Title: Ptprj – Receptor-type tyrosine-protein phosphatase eta, Mus musculus [Q64455]

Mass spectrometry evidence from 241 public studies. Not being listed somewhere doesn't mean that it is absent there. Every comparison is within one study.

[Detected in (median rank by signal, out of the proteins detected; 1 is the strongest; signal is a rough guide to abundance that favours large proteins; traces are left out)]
- hepatoma cells | rank 1300 of 8600 (1 study)
- bone marrow neutrophils | rank 1000 of 4000 (3 studies, 370 to 1300)
- preosteoclasts | rank 1200 of 5600 (1 study)
- lung neutrophils | rank 1200 of 4000 (2 studies, 1100 to 1300)
- mini-oocytes | rank 1500 of 6000 (1 study)
- splenic red pulp macrophages | rank 1700 of 6400 (1 study)
- mIMCD3 cells | rank 1700 of 5400 (1 study)
- dorsal root ganglion macrophages | rank 980 of 1900 (1 study)
- cortex | rank 1900 of 6700 (1 study)
- femur | rank 1900 of 6200 (1 study)
- bone marrow-derived macrophages | rank 1800 of 5600 (10 studies, middle half 1600 to 2300)
- spleen | rank 2000 of 6600 (11 studies, middle half 1700 to 2600)
- pelvis | rank 2000 of 6100 (1 study)
- podocytes | rank 1900 of 5500 (2 studies, 1800 to 2000)
- forearm bone | rank 2000 of 6400 (1 study)
- spleen B cells | rank 2000 of 5900 (2 studies, 1800 to 2200)
- liver-recruited macrophages | rank 1800 of 4600 (1 study)
- peritoneal exudate cells | rank 1900 of 4700 (1 study)
- lineage-negative bone marrow cells | rank 1700 of 4000 (1 study)
- kidney glomerulus | rank 2600 of 8800 (1 study)
- saliva | rank 1300 of 2200 (1 study)
- bone marrow monocytes | rank 1800 of 4100 (1 study)
- macrophages | rank 2100 of 5500 (2 studies, 2000 to 2200)
- B cells | rank 2400 of 6800 (2 studies, 2300 to 2400)
- peritoneal macrophages | rank 2400 of 6800 (1 study)
- bone marrow inflammatory monocytes | rank 2400 of 6700 (1 study)
- spinal cord macrophages | rank 2700 of 8400 (1 study)
- calvaria | rank 2000 of 4600 (1 study)
- bone marrow | rank 2400 of 6200 (3 studies, 1700 to 3000)
- marginal zone B cells | rank 2200 of 4900 (1 study)
- splenic marginal zone B cells | rank 2200 of 4900 (1 study)
- hepatocytes | rank 2700 of 7100 (2 studies)
- ML-1 cells | rank 2700 of 7000 (1 study)
- synovial fluid cells | rank 1800 of 3100 (1 study)
- fetal liver HSPCs | rank 2000 of 3800 (1 study)
- activated B cells | rank 2800 of 7800 (2 studies, 1600 to 4000)
- RAW264.7 cells (Mus musculus with Streptococcus suis) | rank 1700 of 2800 (1 study)
- bone marrow-derived dendritic cells | rank 1700 of 2600 (1 study)
- Hoxb8-derived macrophages | rank 2200 of 4300 (1 study)
- gonadal white adipocytes | rank 3000 of 7600 (1 study)
- peritoneal mast cells | rank 2300 of 4700 (1 study)
- microglia | rank 2700 of 6100 (6 studies, 960 to 3200)
- J774A.1 cells | rank 2700 of 5900 (1 study)
- heart | rank 2500 of 5100 (2 studies, 2200 to 2800)
- hippocampal neurons | rank 3000 of 7300 (2 studies, 2900 to 3100)
- Hoxb8-derived neutrophils | rank 2200 of 3900 (1 study)
- prefrontal cortex | rank 2700 of 5600 (4 studies, 2000 to 3200)
- glomerulus | rank 3100 of 7200 (2 studies, 1800 to 4400)
- cerebral cortex | rank 3000 of 6700 (8 studies, middle half 2400 to 3500)
- Hepa 1-6 cells | rank 3200 of 7800 (1 study)
- cerebellum | rank 3000 of 6900 (3 studies, 2300 to 3800)
- muscle | rank 2200 of 3500 (1 study)
- hippocampus | rank 2700 of 5500 (21 studies, middle half 2300 to 3300)
- mast cells | rank 3000 of 6600 (1 study)
- full-grown oocytes | rank 2400 of 4200 (1 study)
- IMG microglial cells | rank 3300 of 7700 (2 studies, 2300 to 4300)
- cultured microglia | rank 3100 of 7000 (1 study)
- mixed forebrain culture | rank 2200 of 3300 (1 study)
- brain | rank 2900 of 5900 (30 studies, middle half 2200 to 3800)
- immortalized bone marrow-derived macrophages | rank 2400 of 3900 (2 studies, 2000 to 2800)
- dentate gyrus | rank 2600 of 4700 (1 study)
- colon epithelial cells | rank 3300 of 7300 (2 studies, 3000 to 3600)
- immortalized macrophages | rank 2700 of 4900 (1 study)
- Ba/F3 cells | rank 3000 of 5700 (1 study)
- osteoclasts | rank 2400 of 3500 (1 study)
- Th17 cells | rank 3100 of 6000 (1 study)
- colon epithelium (Mus musculus with Citrobacter rodentium) | rank 3200 of 6300 (1 study)
- pancreatic cancer cells | rank 3400 of 7100 (1 study)
- striatum | rank 3400 of 7200 (4 studies, 2100 to 4800)
- cortical GFP-negative cells | rank 2800 of 4700 (1 study)
- cortical astrocytes | rank 3300 of 6500 (1 study)
- lung | rank 3200 of 6300 (14 studies, middle half 2700 to 3800)
- cortical neurons | rank 3500 of 7300 (2 studies, 3000 to 4000)
- pancreatic islets | rank 3800 of 8400 (3 studies, 3700 to 5700)
- thoracic aorta | rank 3700 of 7900 (1 study)
- cultured hippocampal neurons | rank 2900 of 4400 (1 study)
- blood myeloid cells | rank 3300 of 6000 (1 study)
- thalamus | rank 4100 of 8800 (1 study)
- lung tumor | rank 3200 of 5500 (1 study)
- MutuDC cells | rank 3600 of 6400 (1 study)
- sperm | rank 2900 of 4200 (1 study)
- pancreas | rank 4000 of 7900 (1 study)
- nucleus accumbens | rank 3300 of 5400 (1 study)
- RAW264.7 cells | rank 3400 of 5300 (3 studies, 2300 to 3400)
- liver | rank 3900 of 6900 (20 studies, middle half 3500 to 4500)
- jejunum | rank 4100 of 7600 (2 studies, 2900 to 5300)
- N9 microglia | rank 3900 of 6300 (1 study)
- kidney | rank 4000 of 6700 (7 studies, 1300 to 4500)
- glomeruli | rank 4900 of 9700 (1 study)
- small intestine | rank 4100 of 6900 (1 study)
- CD8+ T cells | rank 4300 of 7300 (4 studies, 4100 to 5200)
- Neuro-2a cells | rank 4300 of 7200 (2 studies, 4000 to 4700)
- BV-2 cells | rank 4100 of 6200 (3 studies, 3200 to 4300)
- spinal cord | rank 4400 of 6900 (1 study)
- colon | rank 4900 of 8200 (4 studies, 2000 to 6800)
- blood progenitor cells | rank 5000 of 8300 (1 study)
- hippocampal graft (Homo sapiens with Mus musculus) | rank 4800 of 7600 (1 study)
- cytotoxic T cells | rank 4500 of 6600 (1 study)
- visceral adipose tissue | rank 5300 of 8700 (1 study)
- forebrain | rank 5000 of 7600 (1 study)
- brain endothelial cells | rank 5000 of 7200 (1 study)
- primary neurons | rank 5700 of 9200 (1 study)
- subcutaneous adipose tissue | rank 5600 of 8700 (1 study)
- embryonic fibroblasts | rank 5800 of 8800 (3 studies, 4900 to 5900)

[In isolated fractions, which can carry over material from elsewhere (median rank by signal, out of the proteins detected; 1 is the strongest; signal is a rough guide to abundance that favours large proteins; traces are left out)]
- embryonic stem cells, cell surface | rank 58 of 1000 (1 study)
- embryonic fibroblasts, cell surface | rank 110 of 570 (1 study)
- B16-F1R2 cells, extracellular vesicles | rank 210 of 1500 (1 study)
- B16-F1 cells, extracellular vesicles | rank 210 of 1500 (1 study)
- M1 myeloid leukemia cells, cell surface | rank 160 of 800 (1 study)
- pancreatic cancer cells, cell surface | rank 160 of 590 (1 study)
- B16-F10 cells, extracellular vesicles | rank 300 of 1500 (1 study)
- induced regulatory T cells, cell surface | rank 490 of 2400 (1 study)
- bone marrow-derived macrophages, phagosomes | rank 590 of 2100 (1 study)
- brain, extracellular vesicles | rank 860 of 3700 (1 study)
- bone marrow, membranes | rank 1400 of 8500 (1 study)
- T-cell blasts, exosomes | rank 930 of 3500 (1 study)
- dermal microvascular endothelial cells, extracellular vesicles | rank 970 of 3300 (1 study)
- lung, extracellular vesicles | rank 1000 of 3600 (1 study)
- cerebral cortex, synaptoneurosomes | rank 2100 of 8600 (1 study)
- hippocampus, synaptosomes | rank 2100 of 8100 (1 study)
- cerebral cortex, synaptosomes | rank 2400 of 8100 (1 study)

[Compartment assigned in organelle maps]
- plasma membrane | E14TG2a cells

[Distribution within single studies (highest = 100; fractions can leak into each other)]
- lung 100, spleen 25, kidney 10
- cultured microglia 100, BV-2 cells 45, microglia 18
- spleen 100, bone marrow 82, brain 52, lung 49, down to stomach 16
- fractions of 4T1 cells: motile vesicles 100, small extracellular vesicles 34, 2800 g pellet 34, large extracellular vesicles 24, down to blebbisomes 20

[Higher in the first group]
- anti-CD40 (40 h) vs naive [B cells purified from lymph nodes of adult C57BL/6 mice]: 1.6-fold (n=3)
- quizartinib (24 h) vs untreated [mouse Ba/F3 cells expressing FLT3-ITD with the insertion in the juxtamembrane domain]: 1.8-fold (n=4)
- quizartinib (24 h) vs untreated [mouse Ba/F3 cells expressing FLT3-ITD with the insertion in the tyrosine kinase domain]: 1.9-fold (n=4)
- Compound 27 Elovl1 inhibitor (5 days) vs vehicle [cytoplasmic fraction of bone marrow cells from INR leukemic mice co-cultured with bone marrow endothelial cells]: 2.8-fold (n=3)
- 4 weeks vs 1 week of age [brain of C57BL/6J mice]: 1.7-fold (n=9)
- CD3/CD28 activation for 48 h vs non-stimulated, empty vector [primary CD4+ T cells from mice transduced with an empty vector]: 1.6-fold (n=4)
- day 3 vs day 0 of reprogramming, CYLD-deficient [mouse embryonic fibroblasts and early iPSC colonies during reprogramming with Yamanaka factors]: 2.3-fold (n=3)
- 8 weeks high-fat diet vs 8 weeks regular chow [epididymal visceral white adipose tissue of mice]: 7.4-fold (n=5)
- 4 weeks high-fat diet then 4 weeks chow vs 8 weeks regular chow [epididymal visceral white adipose tissue of mice]: 6.2-fold (n=5)
- LPS (24 h) vs untreated, in wild type cells [immortalized adult-derived mouse microglial (IMG) cells]: 1.8-fold (n=3)
- LPS (24 h) vs untreated, in Kdm5b knockout cells [immortalized adult-derived mouse microglial (IMG) cells]: 2-fold (n=3)
- LPS (12 h) vs untreated [immortalised bone marrow-derived macrophages (iBMDM) from mice, control sgRNA]: 1.8-fold (n=4)
- Pam3CSK4 priming then transfected lipid IVa vs untreated [immortalized bone-marrow-derived macrophages from mice]: 1.5-fold (n=3)
- advanced NASH (fibrotic) vs normal [liver of mice]: 1.8-fold (n=8)
- LPS (100 ng/ml, 24 h) vs untrained [macrophages differentiated in culture from mouse Hoxb8 progenitors with M-CSF]: 2.2-fold (n=4)
- poly(I:C) (10 µg/ml, 24 h) vs untrained [macrophages differentiated in culture from mouse Hoxb8 progenitors with M-CSF]: 2-fold (n=4)
- IL-4 vs untreated [cultured primary mouse mast cells]: 1.6-fold (n=4)
- IgE and IL-4 vs untreated [cultured primary mouse mast cells]: 1.7-fold (n=4)
- IL-4 and IL-33 vs untreated [cultured primary mouse mast cells]: 1.7-fold (n=4)
- osmotic stress (sucrose 450 mosm/L, 24 h) vs control medium, both mock transfected [mouse embryonic fibroblast (MEF) cells]: 2.7-fold (n=5)
- osmotic stress (sucrose 450 mosm/L, 24 h) vs control medium, both Bpgm knockdown [mouse embryonic fibroblast (MEF) cells]: 2.7-fold (n=5)
- 4F mini-oocytes (day 21) vs in vivo fully grown oocytes [oocyte-like cells (mini-oocytes) induced in culture from mouse embryonic stem cells vs fully grown oocytes collected from ovaries of mice]: 3.3-fold (n=3)
- 8F mini-oocytes (day 21) vs in vivo fully grown oocytes [oocyte-like cells (mini-oocytes) induced in culture from mouse embryonic stem cells vs fully grown oocytes collected from ovaries of mice]: 2.5-fold (n=3)
- CpG vs mock [MutuDC dendritic cell line from mouse]: 1.9-fold (n=3)
- bafilomycin A1 vs mock [MutuDC dendritic cell line from mouse]: 1.9-fold (n=3)
- postnatal day 5 vs day 2 [oocytes isolated from mouse ovaries]: 2-fold (n=6)
- cerulein-induced acute pancreatitis vs sham [pancreas of mice]: 1.6-fold (n=6)
- 24 h 2D culture of primary hepatocytes vs whole liver [primary hepatocytes isolated from liver of adult male C57BL/6NTac mice and 2D-cultured vs liver of adult male C57BL/6NTac mice]: 3.4-fold (n=8)
- IFN-γ activation vs resting [phagosomes isolated from RAW264.7 mouse macrophages]: 3-fold (n=3)
- LPS vs untreated, in ROSA control knockout cells [RAW264.7-Dox-Cas9 mouse macrophage cells with Cas9 induced by doxycycline]: 1.9-fold (n=3)
- Pkp2 conditional knockout vs control [right ventricle of mice]: 1.4-fold (n=5)
- imiquimod with vehicle gel vs vehicle gel only [back skin of adult mice]: 2.5-fold (n=6)
- 4 weeks vs 1 week of age [spleen of C57BL/6J mice]: 2.2-fold (n=10)
- glutamatergic neuron-specific Fbxo7 knockout vs wild type [synaptic membrane fraction from striatum of mice]: 1.5-fold (n=3)
- hypoxia vs normoxia, wild type [murine T cells]: 1.8-fold (n=4)

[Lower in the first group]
- trametinib plus nintedanib (7 days) vs untreated [secreted proteins in concentrated culture supernatant of mouse 9091 pancreatic cancer cells]: quantified only in 9091 control (n=3)
- TLR9 ligand added vs none, in wild-type B cells stimulated with anti-IgM and anti-CD40 [splenic CD23+ B cells from mice, purified and stimulated in vitro]: 2.4-fold (n=4)
- TLR9 ligand added vs none, in Rock1 knockout B cells stimulated with anti-IgM and anti-CD40 [splenic CD23+ B cells from mice, purified and stimulated in vitro]: 2.4-fold (n=4)
- anti-IgM + anti-CD40 + IL-4 (40 h) vs naive [B cells purified from lymph nodes of adult C57BL/6 mice]: 2.1-fold (n=3)
- chronic inflammation vs control, in CD11b-low precursors [Ly6C-high CD11b-low monocytes (homeostatic osteoclast precursors) sorted from bone marrow of mice]: 1.8-fold (n=4)
- wild-type C. rodentium-attached cells (6 dpi) vs uninfected [EpCAM+ colonic epithelial cells sorted from distal colon of C57BL/6 mice]: 1.4-fold (n=3)
- CRM12 C. rodentium-attached cells (6 dpi) vs uninfected [EpCAM+ colonic epithelial cells sorted from distal colon of C57BL/6 mice]: 1.3-fold (n=3)
- GLP-1RA/tesaglitazar conjugate vs vehicle [hypothalamus of male diet-induced obese C57BL/6J mice]: 2.3-fold (n=5)
- low arginine vs normal arginine medium, both with GCN2iB [mouse MBEC4 brain microvascular endothelial cells]: 1.5-fold (n=3)
- Ndufs4 knockout vs non-targeting control [allograft tumors of mouse melanoma cells grown in C57BL/6 mice]: 1.7-fold (n=4)
- APP NL-G-F knock-in vs wild type, 12 months old [CD11b-positive microglia isolated from cerebrum of mice]: 1.5-fold (n=3)
- postnatal day 15 vs day 10 [oocytes isolated from mouse ovaries]: 2.2-fold (n=6)
- postnatal day 21 vs day 15 [oocytes isolated from mouse ovaries]: 2.1-fold (n=6)
- cold (5 °C) vs thermoneutral (30 °C), 3 weeks [subcutaneous white adipose tissue of male C57BL/6J mice]: 1.6-fold (n=5)

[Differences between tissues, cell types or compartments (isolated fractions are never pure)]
- MoVes vs small EVs [extracellular vesicles from mouse 4T1 breast cancer cells]: 3.3-fold higher (n=3)
- MoVes vs large EVs [extracellular vesicles from mouse 4T1 breast cancer cells]: 3.5-fold higher (n=3)
- CD11b-high vs CD11b-low precursors, both from control mice [Mus musculus bone marrow monocytes]: 1.9-fold higher (n=4)
- cerebellum vs frontal cortex [Mus musculus]: 1.6-fold lower (n=8)
- GFP-positive interneurons vs GFP-negative cells, both sham [Mus musculus]: 1.8-fold higher (n=6)
- kidney vs brain [Mus musculus]: 1.5-fold lower (n=2)
- kidney vs liver, ZT4 [Mus musculus nuclear extract]: 1.6-fold lower (n=3)
- liver vs brain [Mus musculus]: 1.7-fold lower (n=2)
- lung vs kidney [Mus musculus]: 8.6-fold higher (n=3)
- lung vs liver, ZT7 [Mus musculus nuclear extract]: 4.3-fold higher (n=3)
- lung vs liver, ZT10 [Mus musculus nuclear extract]: 4.5-fold higher (n=3)
- podocytes vs endothelial cells [Mus musculus]: quantified only in podocyte (n=5)
- TIS vs parental cell lysate [Mus musculus T-cell blasts]: 18-fold higher (n=3)
- exosomes vs parental cell lysate [Mus musculus T-cell blasts]: 33-fold higher (n=3)
- thymus vs spleen [Mus musculus]: quantified only in spleen (n=3)

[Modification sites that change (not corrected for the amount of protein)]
- S836 phosphorylation (A2AWF8): high KCl (56 mM, 5 min) vs low KCl (5.6 mM, 5 min) [cultured hippocampal neurons from mouse embryos (DIV21)]: 1.8-fold higher (n=4)
- S836 phosphorylation (A2AWF8): pilocarpine-induced status epilepticus vs mock treatment, both 4 h after, diazepam given to both [hippocampus of adult male C57BL/6N mice]: 1.5-fold higher (n=4)
- S910 phosphorylation (Q64455): Ybx1 shRNA knockdown vs non-targeting shRNA [mouse Ba/F3 pro-B cells expressing JAK2 V617F]: 1.7-fold higher (n=4)
- S912 phosphorylation (Q64455): TrkC D240A;D242A knock-in vs wild type [cortex of 4-6 week-old mice]: 1.4-fold higher (n=4)